== Sus scrofa vitamin-K-epoxide reductase (warfarin-sensitive) (VKORC1L1) ==

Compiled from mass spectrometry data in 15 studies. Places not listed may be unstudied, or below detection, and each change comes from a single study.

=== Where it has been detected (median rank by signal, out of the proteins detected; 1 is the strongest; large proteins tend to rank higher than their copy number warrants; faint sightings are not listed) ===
lung — rank 1600 of 6100 (1 study)
sperm — rank 870 of 1700 (1 study)
IPEC-J2 cells — rank 1100 of 2000 (1 study)
pituitary gland — rank 2000 of 6400 (1 study)
IPEC-J2 cells (Sus scrofa with Salmonella enterica) — rank 1200 of 2100 (1 study)
longissimus dorsi muscle — rank 1900 of 5100 (1 study)
pancreas — rank 2200 of 6500 (2 studies, 1500 to 2900)
fermented sausage (Sus scrofa with Lactococcus lactis) — rank 1300 of 1900 (1 study)
pancreatic ductal organoids — rank 2900 of 8300 (1 study)
endometrium — rank 2600 of 5100 (1 study)
skeletal muscle — rank 2000 of 3000 (1 study)
cecum — rank 2400 of 3500 (1 study)
duodenum — rank 2400 of 3500 (1 study)
anterior pituitary cells — rank 3300 of 6400 (1 study)
liver — rank 3300 of 5600 (1 study)
caudate nucleus — rank 3400 of 5100 (1 study)

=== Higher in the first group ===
longissimus dorsi muscle of large-body Lijiang pigs | 6 months vs 0 months old, large-body Lijiang pigs | 2.2x (n=3)
longissimus dorsi muscle of small-body Lijiang pigs | 6 months vs 0 months old, small-body Lijiang pigs | 1.6x (n=3)